# Large ribosomal subunit protein uL18 (rplR), Proteus mirabilis

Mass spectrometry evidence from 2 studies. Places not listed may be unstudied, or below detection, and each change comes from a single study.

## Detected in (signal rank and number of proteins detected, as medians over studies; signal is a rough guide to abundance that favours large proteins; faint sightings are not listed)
* biofilm (Proteus mirabilis with Escherichia coli); #380 of 5300 (1 study)
* biofilm (Proteus mirabilis with Enterococcus faecalis); #420 of 5000 (1 study)
* biofilm (Proteus mirabilis with Escherichia coli with Enterococcus faecalis); #450 of 5700 (1 study)
* cultured cells; #350 of 1700 (1 study)